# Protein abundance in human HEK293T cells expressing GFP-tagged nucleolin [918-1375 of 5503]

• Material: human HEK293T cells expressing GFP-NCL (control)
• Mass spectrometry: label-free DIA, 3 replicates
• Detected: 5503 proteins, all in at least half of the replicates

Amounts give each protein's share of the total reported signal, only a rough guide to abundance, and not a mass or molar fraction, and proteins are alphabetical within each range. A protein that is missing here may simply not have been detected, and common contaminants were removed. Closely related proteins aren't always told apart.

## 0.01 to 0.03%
• AAMP
• ABI1
• ACADM
• ACIN1
• ACO2
• ACSL3
• ACTN1
• ADI1
• AFG3L2
• AGL
• AGPS
• AHNAK
• AK1
• AK2
• ALAS1
• ANXA7
• AP1B1
• AP1G1
• AP2A1
• AP2A2
• AP2B1
• AP2S1
• APEH
• ARF6
• ARHGDIA
• ARIH2
• ARL3
• ARPC2
• ATG3
• ATP5MF
• ATP5MK
• ATP5PD
• ATP6V1A
• ATP6V1B2
• ATP6V1C1
• BAG2
• BAX
• BCCIP
• BDH2
• BLVRA
• BZW1
• BZW2
• C11orf98
• CAPN1
• CAPN2
• CARS1
• CBS
• CCAR1
• CCDC6
• CD81
• CDC123
• CDIPT
• CDK12
• CDK5RAP3
• CDKN2A
• CEBPZ
• CELF1
• CEPT1
• CFL2
• CHERP
• CHMP4B
• CISD2
• CKAP4
• CMPK1
• CMTR1
• CNDP2
• COASY
• COIL
• COLGALT1
• COPG1
• COPS2
• COPS3
• CORO1B
• COX7A2
• CPSF1
• CPSF7
• CPVL
• CRK
• CRYZ
• CSK
• CTNNA1
• CTNND1
• CTPS2
• CUL5
• CYB5B
• CYB5R3
• CYRIB
• DAZAP1
• DBN1
• DCAF7
• DCTN6
• DDX23
• DDX27
• DHCR24
• DHCR7
• DHX36
• DHX57
• DIAPH1
• DNAJA1
• DNAJB1
• DNAJB11
• DNM2
• DPYSL2
• DRAP1
• DTD1
• DTYMK
• ECH1
• EIF1AX
• EIF2AK2
• EIF2B3
• EIF2B5
• EIF3E
• EIF3J
• EIF3K
• EIF4EBP1
• EIF4G2
• ELAC2
• ELOB
• ELP1
• ELP3
• EMC1
• EMG1
• ENAH
• ENOPH1
• EPB41L2
• EPHX1
• ERLIN2
• ERO1A
• ERP44
• ESYT1
• EWSR1
• EXOSC3
• EXOSC9
• FAM162A
• FAM3C
• FAM98B
• FARSB
• FDPS
• FHOD1
• FKBP3
• FKBP8
• FLNC
• FUCA1
• FXR1
• G6PD
• GALK1
• GATD3
• GBA1
• GEMIN5
• GLA
• GLB1
• GLUL
• GMFB
• GNAI2
• GNB1
• GNPDA1
• GNPNAT1
• GOT1
• GPD2
• GPS1
• GRHPR
• GRPEL1
• GTF2F2
• GTPBP4
• GYG1
• HADHB
• HBS1L
• HCFC1
• HEBP2
• HECTD1
• HINT1
• HM13
• HP1BP3
• HSDL2
• HTATSF1
• HYPK
• IDE
• IDH1
• IDH2
• IDI1
• IK
• IMMT
• IMP3
• IPO8
• IPO9
• ITPA
• KDM1A
• KIF22
• KIF2A
• KIF5B
• KIFBP
• KLC1
• KRR1
• LAMTOR2
• LCP1
• LMNB2
• LRRK1
• LSM2
• LSM4
• LYPLA2
• MAGED2
• MAPK3
• MARCKS
• MARCKSL1
• METAP2
• MKI67
• MMTAG2
• MOGS
• MRE11
• MRI1
• MRPL12
• MRPL22
• MRPL23
• MRPL39
• MRPL55
• MRPL58
• MRPS15
• MRPS16
• MRPS27
• MRPS34
• MRPS7
• MSH2
• MSI1
• MTA2
• MTDH
• MYEF2
• MYG1
• MYL12B/MYL12A
• NAA15
• NAA50
• NAPA
• NAXE
• NCAPG
• NCAPH
• NCBP1
• NCKAP1
• NCSTN
• NDUFA5
• NDUFA8
• NDUFAB1
• NDUFV1
• NEK9
• NELFE
• NEMF
• NIFK
• NIP7
• NKRF
• NLE1
• NMD3
• NMT1
• NOC3L
• NOL11
• NOMO2
• NOP14
• NPC1
• NPC2
• NPTN
• NRDC
• NSFL1C
• NT5DC1
• NTMT1
• NTPCR
• NUDT21
• NUMA1
• NUP133
• NUP155
• NUP188
• NUP205
• NUP210
• NUP43
• NUP54
• NUP62
• NUP88
• OSBPL9
• OSGEP
• PDCD11
• PDCD4
• PDE12
• PDLIM1
• PDLIM7
• PELO
• PELP1
• PFDN1
• PFDN4
• PFDN6
• PFKFB2
• PGAM5
• PGM1
• PGM2
• PITPNB
• PKN2
• PLAA
• PLCG1
• PLIN3
• PLS1
• PNN
• PNPT1
• POLD1
• POLDIP2
• POLDIP3
• POR
• PPID
• PPIG
• PPIH
• PPME1
• PPP1R7
• PPP1R8
• PPP3CA
• PPP4C
• PPP5C
• PRKAR2A
• PRPF4
• PRPS2
• PRPSAP2
• PRRC2C
• PSMB4
• PSMD10
• PSMD13
• PSMD7
• PSMD9
• PSME3
• PSME4
• PSMG1
• PSPH
• PTCD3
• PTPA
• PTPN1
• PUM1
• PWP1
• PYCR3
• PYGL
• QTRT1
• RAB18
• RAB35
• RAB6A
• RAD50
• RADX
• RALY
• RANBP2
• RANBP3
• RANBP6
• RBBP4
• RBM26
• RBM4
• RDH11
• RFC4
• RING1
• ROCK1
• RPA3
• RPE
• RPL17
• RPL7L1
• RPN2
• RPRD1A
• RPS15
• RRP12
• RTCA
• SACM1L
• SAMM50
• SAP30BP
• SAR1A
• SARNP
• SCAF4
• SCARB2
• SCD
• SCFD1
• SCRN1
• SCYL1
• SDHA
• SEC13
• SEC22B
• SEC31A
• SEC61G
• SEC63
• SEPTIN11
• SERPINB6
• SETD3
• SF3B6
• SKP1
• SLC25A10
• SLC5A6
• SLC7A1
• SMAP1
• SMARCA5
• SMARCC2
• SMARCE1
• SMC1A
• SMC3
• SMU1
• SNRNP40
• SNRPA
• SNX12
• SNX3
• SON
• SPAG9
• SPCS2
• SPTBN1
• SRPRB
• SSBP1
• STK26
• STOML2
• SUCLG2
• SURF4
• TARS2
• TBC1D4
• TFG
• TIAL1
• TIMM44
• TK1
• TMED10
• TMED2
• TMED9
• TMEM43
• TOMM34
• TOMM6
• TOR1AIP1
• TPD52L2
• TPM1
• TPM3
• TRMT61A
• TSN
• TSR1
• TUBAL3
• TUBG1
• TXNDC12
• TYMS
• U2AF1
• UAP1
• UBA3
• UBA6
• UBE2C
• UBE2E3/UBE2E2
• UBE2Q1
• UBE2T
• UBQLN2
• UBR4
• UBTF
• UBXN1
• UFD1
• UMPS
• UNC45A
• UPF1
• USP7
• USP9X
• UTP4
• VAPA
• VPS4A
• VRK1
• WARS1
• WDR26
• WDR3
• WDR82
• XPNPEP1
• XRN2
• YTHDC2
• ZC3H15
• ZNF326
• ZPR1